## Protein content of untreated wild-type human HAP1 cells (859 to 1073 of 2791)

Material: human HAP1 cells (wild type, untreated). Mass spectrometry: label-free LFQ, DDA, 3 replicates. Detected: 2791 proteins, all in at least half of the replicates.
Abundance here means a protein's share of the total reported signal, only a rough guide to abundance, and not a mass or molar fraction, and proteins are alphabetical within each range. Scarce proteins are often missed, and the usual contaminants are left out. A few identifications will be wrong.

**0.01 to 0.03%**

| Gene name | Accession | Protein name |
| --- | --- | --- |
| AASDHPPT | Q9NRN7 | L-aminoadipate-semialdehyde dehydrogenase-phosphopantetheinyl transferase |
| ABCF2 | Q9UG63 | ATP-binding cassette sub-family F member 2 |
| ACTR1A | P61163 | Alpha-centractin |
| ADSS2 | P30520 | Adenylosuccinate synthetase isozyme 2 |
| AGPS | O00116 | Alkyldihydroxyacetonephosphate synthase, peroxisomal |
| AIMP1 | Q12904 | Aminoacyl tRNA synthase complex-interacting multifunctional protein 1 |
| AKAP12 | Q02952 | A-kinase anchor protein 12 |
| ANP32E | Q9BTT0 | Acidic leucine-rich nuclear phosphoprotein 32 family member E |
| ANXA11 | P50995 | Annexin A11 |
| ANXA7 | P20073 | Annexin A7 |
| AP1G1 | O43747 | AP-1 complex subunit gamma-1 |
| AP3B1 | O00203 | AP-3 complex subunit beta-1 |
| ARF4 | P18085 | ADP-ribosylation factor 4 |
| ARL2 | P36404 | ADP-ribosylation factor-like protein 2 |
| ARMT1 | Q9H993 | Damage-control phosphatase ARMT1 |
| ARPC1A | Q92747 | Actin-related protein 2/3 complex subunit 1A |
| ATP5ME | P56385 | ATP synthase F(0) complex subunit e, mitochondrial |
| ATP5MF/PTCD1 | P56134 | ATP synthase F(0) complex subunit f, mitochondrial |
| ATP5MG | O75964 | ATP synthase F(0) complex subunit g, mitochondrial |
| B2M | P61769 | Beta-2-microglobulin |
| BCAT1 | P54687 | Branched-chain-amino-acid aminotransferase, cytosolic |
| BLVRB | P30043 | Flavin reductase (NADPH) |
| BOLA2 | Q9H3K6 | BolA-like protein 2 |
| BOP1 | Q14137 | Ribosome biogenesis protein BOP1 |
| BRIX1 | Q8TDN6 | Ribosome biogenesis protein BRX1 homolog |
| BZW2 | Q9Y6E2 | eIF5-mimic protein 1 |
| CAT | P04040 | Catalase |
| CCDC124 | Q96CT7 | Coiled-coil domain-containing protein 124 |
| CDC42 | P60953 | Cell division control protein 42 homolog |
| CDC5L | Q99459 | Cell division cycle 5-like protein |
| CHCHD3 | Q9NX63 | MICOS complex subunit MIC19 |
| CLNS1A | P54105 | Methylosome subunit pICln |
| CNP | P09543 | 2',3'-cyclic-nucleotide 3'-phosphodiesterase |
| COPE | O14579 | Coatomer subunit epsilon |
| COPS6 | Q7L5N1 | COP9 signalosome complex subunit 6 |
| CPSF3 | Q9UKF6 | Cleavage and polyadenylation specificity factor subunit 3 |
| CPSF7 | Q8N684 | Cleavage and polyadenylation specificity factor subunit 7 |
| CSNK2A2 | P19784 | Casein kinase II subunit alpha' |
| CTNNA1 | P35221 | Catenin alpha-1 |
| CTNND1 | O60716 | Catenin delta-1 |
| CUL3 | Q13618 | Cullin-3 |
| CYC1 | P08574 | Cytochrome c1, heme protein, mitochondrial |
| DCAF7 | P61962 | DDB1- and CUL4-associated factor 7 |
| DCTN1 | Q14203 | Dynactin subunit 1 |
| DCTN2 | Q13561 | Dynactin subunit 2 |
| DDX23 | Q9BUQ8 | Probable ATP-dependent RNA helicase DDX23 |
| DDX42 | Q86XP3 | ATP-dependent RNA helicase DDX42 |
| DHX30 | Q7L2E3 | ATP-dependent RNA helicase DHX30 |
| DLST | P36957 | Dihydrolipoyllysine-residue succinyltransferase component of 2-oxoglutarate dehydrogenase complex, mitochondrial |
| DNAAF5 | Q86Y56 | Dynein axonemal assembly factor 5 |
| DNM1L | O00429 | Dynamin-1-like protein |
| DTYMK | P23919 | Thymidylate kinase |
| DUSP9 | Q99956 | Dual specificity protein phosphatase 9 |
| DYNC1I2 | Q13409 | Cytoplasmic dynein 1 intermediate chain 2 |
| DYNLRB1 | Q9NP97 | Dynein light chain roadblock-type 1 |
| ECPAS | Q5VYK3 | Proteasome adapter and scaffold protein ECM29 |
| EDC3 | Q96F86 | Enhancer of mRNA-decapping protein 3 |
| EIF2AK2 | P19525 | Interferon-induced, double-stranded RNA-activated protein kinase |
| EIF3J | O75822 | Eukaryotic translation initiation factor 3 subunit J |
| EIF4E | P06730 | Eukaryotic translation initiation factor 4E |
| ENO2 | P09104 | Gamma-enolase |
| FAH | P16930 | Fumarylacetoacetase |
| FDFT1 | P37268 | Squalene synthase |
| FERMT2 | Q96AC1 | Fermitin family homolog 2 |
| FUBP3 | Q96I24 | Far upstream element-binding protein 3 |
| GATD3 | P0DPI2 | Glutamine amidotransferase-like class 1 domain-containing protein 3, mitochondrial |
| GET3 | O43681 | ATPase GET3 |
| GLG1 | Q92896 | Golgi apparatus protein 1 |
| GLUD1 | P00367 | Glutamate dehydrogenase 1, mitochondrial |
| GMFB | P60983 | Glia maturation factor beta |
| GNL3 | Q9BVP2 | Guanine nucleotide-binding protein-like 3 |
| GORASP2 | Q9H8Y8 | Golgi reassembly-stacking protein 2 |
| GPD2 | P43304 | Glycerol-3-phosphate dehydrogenase, mitochondrial |
| GTPBP4 | Q9BZE4 | GTP-binding protein 4 |
| H1-4 | P10412 | Histone H1.4 |
| HACD3 | Q9P035 | Very-long-chain (3R)-3-hydroxyacyl-CoA dehydratase 3 |
| HARS1 | P12081 | Histidine--tRNA ligase, cytoplasmic |
| HDAC1 | Q13547 | Histone deacetylase 1 |
| HMGA1 | P17096 | High mobility group protein HMG-I/HMG-Y |
| HSPBP1 | Q9NZL4 | Hsp70-binding protein 1 |
| HTATSF1 | O43719 | 17S U2 SnRNP complex component HTATSF1 |
| IDH3G | P51553 | Isocitrate dehydrogenase [NAD] subunit gamma, mitochondrial |
| IDI1 | Q13907 | Isopentenyl-diphosphate Delta-isomerase 1 |
| IPO9 | Q96P70 | Importin-9 |
| KDM1A | O60341 | Lysine-specific histone demethylase 1A |
| KIF1A | Q12756 | Kinesin-like protein KIF1A |
| KIF4A | O95239 | Chromosome-associated kinesin KIF4A |
| KPNA3 | O00505 | Importin subunit alpha-4 |
| KPNA6 | O60684 | Importin subunit alpha-7 |
| LAMP1 | P11279 | Lysosome-associated membrane glycoprotein 1 |
| LBR | Q14739 | Delta(14)-sterol reductase LBR |
| LGALS3BP | Q08380 | Galectin-3-binding protein |
| LRRC47 | Q8N1G4 | Leucine-rich repeat-containing protein 47 |
| LSM2 | Q9Y333 | U6 snRNA-associated Sm-like protein LSm2 |
| LSM4 | Q9Y4Z0 | U6 snRNA-associated Sm-like protein LSm4 |
| LSM6 | P62312 | U6 snRNA-associated Sm-like protein LSm6 |
| MAD2L1 | Q13257 | Mitotic spindle assembly checkpoint protein MAD2A |
| MAPK1 | P28482 | Mitogen-activated protein kinase 1 |
| MARCKSL1 | P49006 | MARCKS-related protein |
| MDC1 | Q14676 | Mediator of DNA damage checkpoint protein 1 |
| ME1 | P48163 | NADP-dependent malic enzyme |
| METAP1 | P53582 | Methionine aminopeptidase 1 |
| NAE1 | Q13564 | NEDD8-activating enzyme E1 regulatory subunit |
| NDUFAB1 | O14561 | Acyl carrier protein, mitochondrial |
| NDUFS3 | O75489 | NADH dehydrogenase [ubiquinone] iron-sulfur protein 3, mitochondrial |
| NMT1 | P30419 | Glycylpeptide N-tetradecanoyltransferase 1 |
| NOC2L | Q9Y3T9 | Nucleolar complex protein 2 homolog |
| NPM3 | O75607 | Nucleoplasmin-3 |
| NQO1 | P15559 | NAD(P)H dehydrogenase [quinone] 1 |
| NRDC | O43847 | Nardilysin |
| NSFL1C | Q9UNZ2 | NSFL1 cofactor p47 |
| NUCKS1 | Q9H1E3 | Nuclear ubiquitous casein and cyclin-dependent kinase substrate 1 |
| NUP160 | Q12769 | Nuclear pore complex protein Nup160 |
| OGDH | Q02218 | 2-oxoglutarate dehydrogenase complex component E1 |
| PAFAH1B3 | Q15102 | Platelet-activating factor acetylhydrolase IB subunit alpha1 |
| PAIP1 | Q9H074 | Polyadenylate-binding protein-interacting protein 1 |
| PBDC1 | Q9BVG4 | Protein PBDC1 |
| PCNP | Q8WW12 | PEST proteolytic signal-containing nuclear protein |
| PDCD11 | Q14690 | Protein RRP5 homolog |
| PDS5A | Q29RF7 | Sister chromatid cohesion protein PDS5 homolog A |
| PEG10 | Q86TG7 | Retrotransposon-derived protein PEG10 |
| PELP1 | Q8IZL8 | Proline-, glutamic acid- and leucine-rich protein 1 |
| PFDN5 | Q99471 | Prefoldin subunit 5 |
| PFKM | P08237 | ATP-dependent 6-phosphofructokinase, muscle type |
| PGLS | O95336 | 6-phosphogluconolactonase |
| PGM1 | P36871 | Phosphoglucomutase-1 |
| PIN1 | Q13526 | Peptidyl-prolyl cis-trans isomerase NIMA-interacting 1 |
| PITPNB | P48739 | Phosphatidylinositol transfer protein beta isoform |
| PLIN3 | O60664 | Perilipin-3 |
| PMPCA | Q10713 | Mitochondrial-processing peptidase subunit alpha |
| PMPCB | O75439 | Mitochondrial-processing peptidase subunit beta |
| PNN | Q9H307 | Pinin |
| POLD1 | P28340 | DNA polymerase delta catalytic subunit |
| POLR2A | P24928 | DNA-directed RNA polymerase II subunit RPB1 |
| POR | P16435 | NADPH--cytochrome P450 reductase |
| PPP6C | O00743 | Serine/threonine-protein phosphatase 6 catalytic subunit |
| PPT1 | P50897 | Palmitoyl-protein thioesterase 1 |
| PRKAG1 | P54619 | 5'-AMP-activated protein kinase subunit gamma-1 |
| PRPS2 | P11908 | Ribose-phosphate pyrophosphokinase 2 |
| PSIP1 | O75475 | PC4 and SFRS1-interacting protein |
| PSMD4 | P55036 | 26S proteasome non-ATPase regulatory subunit 4 |
| QKI | Q96PU8 | KH domain-containing RNA-binding protein QKI |
| RAB14 | P61106 | Ras-related protein Rab-14 |
| RAB5C | P51148 | Ras-related protein Rab-5C |
| RAD23B | P54727 | UV excision repair protein RAD23 homolog B |
| RAVER1 | Q8IY67 | Ribonucleoprotein PTB-binding 1 |
| RBM10 | P98175 | RNA-binding protein 10 |
| RBM25 | P49756 | RNA-binding protein 25 |
| RBM8A | Q9Y5S9 | RNA-binding protein 8A |
| RECQL | P46063 | ATP-dependent DNA helicase Q1 |
| RNPEP | Q9H4A4 | Aminopeptidase B |
| RNPS1 | Q15287 | RNA-binding protein with serine-rich domain 1 |
| RO60 | P10155 | RNA-binding protein RO60 |
| RPA2 | P15927 | Replication protein A 32 kDa subunit |
| RPA3 | P35244 | Replication protein A 14 kDa subunit |
| RPS27 | P42677 | Small ribosomal subunit protein eS27 |
| RRBP1 | Q9P2E9 | Ribosome-binding protein 1 |
| RRP1B | Q14684 | Ribosomal RNA processing protein 1 homolog B |
| RRP9 | O43818 | U3 small nucleolar RNA-interacting protein 2 |
| SAMHD1 | Q9Y3Z3 | Deoxynucleoside triphosphate triphosphohydrolase SAMHD1 |
| SART3 | Q15020 | Spliceosome associated factor 3, U4/U6 recycling protein |
| SEC13 | P55735 | Protein SEC13 homolog |
| SEC24C | P53992 | Protein transport protein Sec24C |
| SEPHS1 | P49903 | Selenide, water dikinase 1 |
| SF3B5 | Q9BWJ5 | Splicing factor 3B subunit 5 |
| SFXN1 | Q9H9B4 | Sideroflexin-1 |
| SH3BGRL | O75368 | Adapter SH3BGRL |
| SKIC8 | Q9GZS3 | Superkiller complex protein 8 |
| SMCHD1 | A6NHR9 | Structural maintenance of chromosomes flexible hinge domain-containing protein 1 |
| SNW1 | Q13573 | SNW domain-containing protein 1 |
| SNX2 | O60749 | Sorting nexin-2 |
| SNX3 | O60493 | Sorting nexin-3 |
| SNX6 | Q9UNH7 | Sorting nexin-6 |
| SON | P18583 | Protein SON |
| SPART | Q8N0X7 | Spartin |
| SRSF11 | Q05519 | Serine/arginine-rich splicing factor 11 |
| STK26 | Q9P289 | Serine/threonine-protein kinase 26 |
| SUCLG1 | P53597 | Succinate--CoA ligase [ADP/GDP-forming] subunit alpha, mitochondrial |
| SUGP2 | Q8IX01 | SURP and G-patch domain-containing protein 2 |
| SUMO1 | P63165 | Small ubiquitin-related modifier 1 |
| SUPT5H | O00267 | Transcription elongation factor SPT5 |
| SUPT6H | Q7KZ85 | Transcription elongation factor SPT6 |
| TBCB | Q99426 | Tubulin-folding cofactor B |
| TCERG1 | O14776 | Transcription elongation regulator 1 |
| TECR | Q9NZ01 | Very-long-chain enoyl-CoA reductase |
| TFAM | Q00059 | Transcription factor A, mitochondrial |
| TFG | Q92734 | Protein TFG |
| THOP1 | P52888 | Thimet oligopeptidase |
| TIMM13 | Q9Y5L4 | Mitochondrial import inner membrane translocase subunit Tim13 |
| TMA7 | Q9Y2S6 | Translation machinery-associated protein 7 |
| TMOD3 | Q9NYL9 | Tropomodulin-3 |
| TNPO3 | Q9Y5L0 | Transportin-3 |
| TOMM34 | Q15785 | Mitochondrial import receptor subunit TOM34 |
| TOMM70 | O94826 | Mitochondrial import receptor subunit TOM70 |
| TOP2B | Q02880 | DNA topoisomerase 2-beta |
| TRA2A | Q13595 | Transformer-2 protein homolog alpha |
| TRIP13 | Q15645 | Pachytene checkpoint protein 2 homolog |
| TRIR | Q9BQ61 | Telomerase RNA component interacting RNase |
| TRNT1 | Q96Q11 | CCA tRNA nucleotidyltransferase 1, mitochondrial |
| TUBB4A | P04350 | Tubulin beta-4A chain |
| TUBG1/TUBG2 | P23258 | Tubulin gamma-1 chain |
| U2SURP | O15042 | U2 snRNP-associated SURP motif-containing protein |
| UBA3 | Q8TBC4 | NEDD8-activating enzyme E1 catalytic subunit |
| UBE2V1 | Q13404 | Ubiquitin-conjugating enzyme E2 variant 1 |
| UHRF1 | Q96T88 | E3 ubiquitin-protein ligase UHRF1 |
| UMPS | P11172 | Uridine 5'-monophosphate synthase |
| UQCRH/UQCRHL | P07919 | Cytochrome b-c1 complex subunit 6, mitochondrial |
| USP39 | Q53GS9 | Ubiquitin carboxyl-terminal hydrolase 39 |
| VAT1 | Q99536 | Synaptic vesicle membrane protein VAT-1 homolog |
| VPS29 | Q9UBQ0 | Vacuolar protein sorting-associated protein 29 |
| WDR12 | Q9GZL7 | Ribosome biogenesis protein WDR12 |
| WDR5 | P61964 | WD repeat-containing protein 5 |
| WDR82 | Q6UXN9 | WD repeat-containing protein 82 |
| XPNPEP1 | Q9NQW7 | Xaa-Pro aminopeptidase 1 |
| XPOT | O43592 | Exportin-T |